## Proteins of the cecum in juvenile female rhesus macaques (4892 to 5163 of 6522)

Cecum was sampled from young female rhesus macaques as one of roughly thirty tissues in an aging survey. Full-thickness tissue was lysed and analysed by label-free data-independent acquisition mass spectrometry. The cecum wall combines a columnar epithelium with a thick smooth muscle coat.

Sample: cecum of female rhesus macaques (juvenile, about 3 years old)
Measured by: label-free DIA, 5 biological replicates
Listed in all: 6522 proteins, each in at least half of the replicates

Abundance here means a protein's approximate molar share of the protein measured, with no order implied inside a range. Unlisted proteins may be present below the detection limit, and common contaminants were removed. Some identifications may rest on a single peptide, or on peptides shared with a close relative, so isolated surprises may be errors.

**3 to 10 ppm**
A0A1D5Q208; A0A1D5Q2L2; A0A1D5Q2V1; A0A1D5Q5X1; A0A1D5Q629; A0A1D5Q7W8; A0A1D5Q8H0; A0A1D5Q8T8; A0A1D5QA16; A0A1D5QB25; A0A1D5QC18; A0A1D5QFW4; A0A1D5QIQ3; A0A1D5QIW4; A0A1D5QK63; A0A1D5QL92; Alpha-defensin N-terminal domain-containing protein (A0A1D5QQV7); A0A1D5QRK1; A0A1D5QSW9; A0A1D5QT81; A0A1D5QU54.
A0A1D5QW16; A0A1D5QXU4; A0A1D5R2V6; A0A1D5R3Z0; A0A1D5R4J9; A0A1D5R805; A0A1D5RAJ7; A0A1D5RAZ0; A0A1D5RBI2; A0A1D5RC11; A0A1D5RGN3; A0A1D5RJC5; A0A1D5RJM5; A0A1D5RK09; Adenylate cyclase type 5 (ADCY5) [A0A1D5QWQ7]; Cytospin-A (ADORA2A) [A0A1D5Q2S7]; A-kinase anchor protein 13 (AKAP13) [F6WPW9]; non-specific serine/threonine protein kinase (AKT2) [F6QE96]; Chitobiosyldiphosphodolichol beta-mannosyltransferase (ALG1) [H9F3E9]; Polyunsaturated fatty acid 5-lipoxygenase (ALOX5) [A0A1D5QJX2]; Anaphase-promoting complex subunit 7 (ANAPC7) [G7N5G4].
Ankyrin repeat domain-containing protein 13A (ANKRD13A) [G7N5G0]; AP-5 complex subunit beta-1 (AP5B1) [A0A1D5QH69]; non-specific serine/threonine protein kinase (ARAF) [H9FU32]; ARB2 cotranscriptional regulator A (ARB2A) [I0FGB6]; ADP ribosylation factor guanine nucleotide exchange factor 2 (ARFGEF2) [A0A1D5Q167]; ADP-ribosylation factor-related protein 1 (ARFRP1) [G7N417]; Rho GTPase-activating protein 12 (ARHGAP12) [F6SEY9]; Tether containing UBX domain for GLUT4 (ASPSCR1) [I2CYV5]; Phospholipid-transporting ATPase (ATP8A1) [F7F3Y6]; Attractin (ATRN) [F6X848]; B6CJX9; BAG family molecular chaperone regulator 5 (BAG5) [F6PND4]; non-specific serine/threonine protein kinase (BMP2K) [F6U9P8]; Biotinidase (BTD) [A0A1D5Q9Y5]; RING-type E3 ubiquitin transferase (BTN3A3) [A0A330KVG5]; Chromosome 12 C2orf76 homolog (C12H2orf76) [F6RLC7]; Cytochrome c oxidase assembly factor 5 (C2orf64) [H9FV01]; Complement component C6 (C6) [F7HG52]; Complement C8 alpha chain (C8A) [F6U5Q9]; Cell adhesion molecule 2 (CADM2) [A0A1D5QTE1]; Coiled-coil domain-containing protein 132 isoform a (CCDC132) [H9F9H5].
Mediator of RNA polymerase II transcription subunit 20 (CCND3) [F6WCK1]; Tetraspanin (CD53) [G7MIG3]; Cyclin-dependent kinase 5 (CDK5) [H9EQ04]; Centromere protein C (CENPC) [F7HEV5]; Centrosomal protein of 104 kDa (CEP104) [F6U796]; CLIP-associating protein 1 (CLASP2) [A0A1D5QPZ1]; CAP-Gly domain containing linker protein 2 (CLIP2) [A0A1D5QUC1]; Mitochondrial disaggregase (CLPB) [F7A045]; C-Maf-inducing protein (CMIP) [A0A1D5Q1D7]; poly(A)-specific ribonuclease (CNOT6L) [A0A1D5RAR7]; Conserved oligomeric Golgi complex subunit 1 (COG1) [F7C2K0]; Conserved oligomeric Golgi complex subunit 4 (COG4) [H9ESY2]; Coronin (CORO2A) [F7HHZ4]; Carboxypeptidase N subunit 2 (CPN2) [F7B749]; Ciliary rootlet coiled-coil, rootletin (CROCC) [F7F2G6]; unspecific monooxygenase (CYP2C18) [E0V8I5]; Lariat debranching enzyme (DBR1) [F6V8K9]; DDB1 and CUL4 associated factor 5 (DCAF5) [A0A1D5QZH4]; DNA damage-binding protein 2 (DDB2) [F6ST49]; DENN domain containing 4C (DENND4C) [F7HT26]; Pre-mRNA-splicing factor ATP-dependent RNA helicase DHX16 (DHX16) [Q5TM65].
Deoxyhypusine hydroxylase (DOHH) [G7NLU1]; Dipeptidyl peptidase 4 (DPP4) [A0A075TEP6]; Dpy-19 like C-mannosyltransferase 1 (DPY19L1) [A0A1D5Q5I9]; Dishevelled segment polarity protein 2 (DVL2) [F7D0L2]; Threonine--tRNA ligase, mitochondrial (EGK_01228) [G7MDH6]; Translin-associated protein X (EGK_02132) [G7MFQ4]; ATP-binding cassette sub-family B member 10, mitochondrial (EGK_02151) [G7MFR9]; Ig-like domain-containing protein (EGK_02589) [G7N2S2]; Sulfite oxidase, mitochondrial (EGK_03782) [G7N7A9]; Ankyrin repeat and LEM domain-containing protein 2 (EGK_04382) [G7N6J0]; ITPR-interacting domain-containing protein (EGK_04593) [G7N8F8]; Integrator complex subunit 5 (EGK_06107) [G7NCT5]; Lymphatic vessel endothelial hyaluronic acid receptor 1 (EGK_06490) [G7NDX5]; Caspase-1 (EGK_06841) [G7NBS2]; Tudor domain-containing protein 7 (EGK_07520) [G7NEZ8]; Putative ribosome-binding factor A, mitochondrial (EGK_09800) [G7NKB3]; Phosphoinositide 3-kinase regulatory subunit 4 (EGK_12111) [G7MJS7]; Germinal-center associated nuclear protein (EGK_13153) [G7MM98]; ELK domain-containing protein (EGK_13950) [G7MLX1]; Starch-binding domain-containing protein 1 (EGK_15767) [G7MT10]; Maleylacetoacetate isomerase (EGK_18415) [G7MYW4].
Protein FAM160B1 (EGK_20087) [G7N167]; Eukaryotic translation initiation factor 4E type 3 (EIF4E3) [H9F573]; GTPase Era, mitochondrial (ERAL1) [F7H299]; Receptor protein-tyrosine kinase (ERBB2) [A0A1D5QYY4]; ELKS/RAB6-interacting/CAST family member 1 (ERC1) [A0A1D5QGS9]; Endothelial cell-selective adhesion molecule (ESAM) [F6THA2]; Exosome complex component RRP43 (EXOSC8) [F7EN38]; Anti-quaternary epitope monoclonal antibody heavy chain (F1D887); High affinity immunoglobulin gamma Fc receptor I (F5A875); F6PP78; F6QXH9; F6S3T8; F6TW42; F6UYC0; F6VDM0; F6ZV06; F6ZZM5; F7AHN7; F7B176; F7BID8; F7F1U1.
F7F708; F7FDP9; F7FVD5; Protein FAM114A2 (FAM114A2) [H9EVR8]; Fatty acyl-CoA reductase (FAR2) [F7AH86]; F-box/LRR-repeat protein 2 (FBXL20) [F7HC13]; F-box only protein 30 (FBXO30) [F6T402]; FYVE, RhoGEF and PH domain containing 4 (FGD4) [A0A1D5R445]; Forkhead box protein K1 (FOXK1) [F6WXZ2]; FERM domain-containing protein 8 (FRMD8) [A0A1D5QDW9]; Follistatin-related protein 1 (FSTL1) [A0A1D5Q5V4]; pre-rRNA processing protein FTSJ3 (FTSJ3) [F7DBK9]; UAP56-interacting factor (FYTTD1) [H9H359]; G7N0P7; GABA type A receptor associated protein like 1 (GABARAPL1) [F6WFV1]; Ganglioside-induced differentiation-associated protein 2 (GDAP2) [G7MG01]; Gem nuclear organelle associated protein 4 (GEMIN4) [F7DPP6]; Golgin subfamily A member 4 isoform 1 (GOLGA4) [H9FT62]; GSK3B interacting protein (GSKIP) [F7FES1]; Transcription initiation factor IIF subunit alpha (GTF2F1) [A0A1D5R7P4]; 2-hydroxyacyl-CoA lyase 1 (HACL1) [A0A1D5R682].
Interferon-induced protein 44-like (IFI44L) [F7G1H1]; NF-kappa-B essential modulator (IKBKG) [F7GMH1]; Interleukin-1 receptor accessory protein (IL1RAP) [F6ZL12]; Inverted formin-2 (INF2) [F6W4E9]; Ubiquitin-like protein ISG15 (ISG15) [A0A1D5QQL5]; Integrin alpha-2 (ITGA2) [F6W6R0]; Bifunctional peptidase and (3S)-lysyl hydroxylase JMJD7 (JMJD7) [H9FNB8]; Lysine-specific demethylase (KDM3B) [I0FSK5]; Kinesin-like protein KIF21A (KIF21A) [A0A1D5QNE6]; Kinesin-like protein (KIF3B) [F6S877]; KLF transcription factor 3 (KLF3) [F7E8X0]; Lipid droplet-associated hydrolase (LDAH) [F6ZP20]; Galectin (LGALSL) [F6QMT0]; Lectin, mannose binding 2 like (LMAN2L) [F7D7Z6]; Annexin (LOC694628) [A0A1D5RJ95]; Signal regulatory protein gamma (LOC716034) [F7EDE4]; Uncharacterized protein (LOC716490) [A0A1D5QNM7]; Leucine-rich repeat-containing protein 19 (LRRC19) [F6VW25]; Leucine rich repeat containing 20 (LRRC20) [F7F6U7]; Leucine rich repeat containing 25 (LRRC25) [F7H6E3]; Leucine-rich repeat and WD repeat-containing protein 1 (LRWD1) [F7GYC7].
LSM14A mRNA processing body assembly factor (LSM14A) [A0A1D5Q772]; Ly-6/neurotoxin-like protein 1 (LYNX1) [P0DP62]; Protein MAK16 homolog (MAK16) [F6QME5]; MHC class 1 protein (Mamu-I) [A0A0N7MNI0]; alpha-1,2-Mannosidase (MAN1A2) [G7MFZ9]; Myoglobin (MB) [F7ARV1]; Methyl-CpG binding domain protein 2 (MBD2) [F7CL90]; Mini-chromosome maintenance complex-binding protein (MCMBP) [F6Y7L1]; Mitochondrial calcium uniporter regulator 1 (MCUR1) [F6Y5J0]; Mediator of RNA polymerase II transcription subunit 1 (MED1) [F7E5Q9]; Mediator of RNA polymerase II transcription subunit 18 (MED18) [F6R857]; Mediator of RNA polymerase II transcription subunit 30 (MED30) [A0A1D5R5X4]; Mesoderm specific transcript (MEST) [F6YTW0]; tRNA (guanine-N(7)-)-methyltransferase (METTL1) [F7H363]; Mitochondrial fission factor (MFF) [F6SVE6]; RING-type E3 ubiquitin transferase (MKRN1) [H9ET53]; Vacuolar fusion protein MON1 homolog (MON1A) [A0A1D5QTN8]; Maestro heat like repeat family member 1 (MROH1) [A0A1D5RAA9]; Myocardin related transcription factor B (MRTFB) [F7H4J5]; Metastasis associated 1 family member 3 (MTA3) [A0A1D5QQI1]; Translation initiation factor IF-3, mitochondrial (MTIF3) [F7FGJ0].
N-alpha-acetyltransferase 20 (NAA20) [G7N327]; Neurobeachin like 1 (NBEAL1) [F7HUD8]; NudE neurodevelopment protein 1 (NDE1) [A0A1D5QYH8]; E3 ubiquitin-protein ligase (NEDD4) [F7HIT1]; NHS like 3 (NHSL3) [A0A1D5Q9P8]; Nipped-B protein (NIPBL) [F6XIX1]; NF-kappa-B inhibitor-interacting Ras-like protein 2 (NKIRAS2) [F7BYD9]; Nucleoside diphosphate kinase homolog 7 (NME7) [A0A1D5QPI5]; Nucleolar protein 16 (NOP16) [F7HLT3]; Nitric oxide synthase-interacting protein (NOSIP) [A0A1D5RG47]; Nuclear receptor-binding protein (NRBP1) [F7BYX4]; Endonuclease III-like protein 1 (NTHL1) [F7H204]; N-terminal Xaa-Pro-Lys N-methyltransferase 1 (NTMT1) [F7HMB4]; 2'-5' oligoadenylate synthase (OAS2) [H9YY09]; UDP-N-acetylglucosamine--peptide N-acetylglucosaminyltransferase 110 kDa subunit (OGT) [F6VUZ2]; OTU domain-containing protein 7B (OTUD7B) [F7BEE5]; Platelet-activating factor acetylhydrolase (PAFAH2) [G7MHQ4]; Papilin (PAPLN) [F6WT50]; Poly(ADP-ribose) polymerase family member 9 (PARP9) [A0A1D5R9M2]; Pericentriolar material 1 (PCM1) [F6S5H4]; Protein-serine/threonine kinase (PDK2) [G7NHF8].
Peroxisomal membrane protein PEX16 (PEX16) [A0A1D5RGL5]; Glucose 1,6-bisphosphate synthase (PGM2L1) [F7HRY0]; PHD finger protein 14 (PHF14) [F6WS16]; 5-phosphohydroxy-L-lysine phospho-lyase (PHYKPL) [A0A1D5QDS9]; Peroxisomal sarcosine oxidase (PIPOX) [F6XXQ3]; Plakophilin 4 (PKP4) [F6PTU9]; Lysosomal phospholipase A and acyltransferase (PLA2G15) [A0A1D5RAG6]; Pleckstrin (PLEK) [F7HM67]; DNA polymerase delta subunit 3 (POLD3) [F7BL41]; Peptidyl-prolyl cis-trans isomerase (PPIL4) [A0A1D5Q9L9]; Protein phosphatase 1 regulatory subunit 1A (PPP1R1A) [F7H8B4]; Serine/threonine-protein phosphatase 2A 56 kDa regulatory subunit (PPP2R5B) [G7NCH2]; Protein kinase AMP-activated non-catalytic subunit gamma 2 (PRKAG2) [A0A1D5R5V9]; cGMP-dependent protein kinase (PRKG1) [F7G3L7]; Protein prune homolog 2 (PRUNE2) [A0A1D5QMC1]; Phosphatidylinositol 3,4,5-trisphosphate 3-phosphatase and dual-specificity protein phosphatase PTEN (PTEN) [F6VBA7]; Ras-related protein Rab-12 (RAB12) [I0FPU8]; Rab3 GTPase-activating protein catalytic subunit (RAB3GAP1) [F7G2M3]; Helicase ARIP4 (RAD54L2) [A0A1D5Q8I1]; Ras GTPase-activating protein 3 (RASA3) [F6SWS4]; E3 ubiquitin-protein ligase RNF170 (RNF170) [G7MZ83].
E3 ubiquitin protein ligase (RNF20) [F6VU61]; RNA methyltransferase-like protein 1 (RNMTL1) [G7NHK1]; RNA polymerase-associated protein RTF1 homolog (RTF1) [F6SCU9]; G protein subunit beta 1 like (RTL10) [G7N393]; Protein S100 (S100A9) [F7F8G8]; Secretory carrier-associated membrane protein (SCAMP5) [A0A1D5QKH3]; NAD-dependent protein deacylase sirtuin-6 (SIRT6) [F7FW60]; Src kinase-associated phosphoprotein 2 (SKAP2) [A0A1D5R563]; Mitochondrial outer membrane protein SLC25A46 (SLC25A46) [I0FL96]; SWI/SNF related, matrix associated, actin dependent regulator of chromatin, subfamily d, member 3 (SMARCD3) [A0A1D5QRE3]; Sphingomyelin phosphodiesterase (SMPD1) [H9F6X7]; Sorting nexin-30 (SNX30) [F7GDT2]; Sosondowah ankyrin repeat domain family member C (SOWAHC) [F7GZJ1]; S1 RNA-binding domain-containing protein 1 (SRBD1) [F7E7F1]; Serine/threonine-protein kinase 4 (STK4) [A0A1D5Q8L4]; Syntaxin-2 (STX2) [H9ESG0]; SURP and G-patch domain containing 2 (SUGP2) [F6ZC61]; Synapse-associated protein 1 (SYAP1) [G7NSB4]; Carabin (TBC1D10C) [F7GWK4]; THO complex subunit 1 (THOC1) [G7NKF9]; Transmembrane protein 238 (TMEM238) [F7H7Y1].
Tropomodulin 2 (TMOD2) [A0A1D5QAZ4]; Protein disulfide-isomerase TMX3 (TMX3) [A0A1D5QES2]; Torsin-4A (TOR4A) [F7C872]; Tumor protein p53 binding protein 2 (TP53BP2) [F6TIP7]; TNF receptor-associated factor (TRAF2) [F7C057]; TRAF3 interacting protein 3 (TRAF3IP3) [A0A1D5RKQ1]; Tetratricopeptide repeat domain 7A (TTC7A) [A0A1D5QV57]; Thioredoxin-like protein (TXNL4A) [F7GUX1]; Ubiquitin-protein ligase E3C (UBE3C) [F7HH21]; URB1 ribosome biosis homolog (URB1) [A0A1D5R3N2]; Vacuolar protein sorting-associated protein 53 homolog (VPS53) [H9FWP0]; Vacuolar protein sorting-associated protein 8 homolog (VPS8) [A0A1D5QK10]; WW domain-containing adapter protein with coiled-coil (WAC) [H9FVF8]; Wings apart-like protein homolog (WAPL) [F6ZUH3]; WD repeat-containing protein 3 (WDR3) [F6WR72]; WD repeat domain 36 (WDR36) [A0A1D5QYT3]; WD repeat-containing protein 7 (WDR7) [G7NKR6]; YTH domain-containing family protein (YTHDF2) [A0A1D5QRD2]; Zinc finger CCCH-type containing 18 (ZC3H18) [A0A1D5QRE1]; Zinc finger ZZ-type and EF-hand domain containing 1 (ZZEF1) [A0A1D5QC42].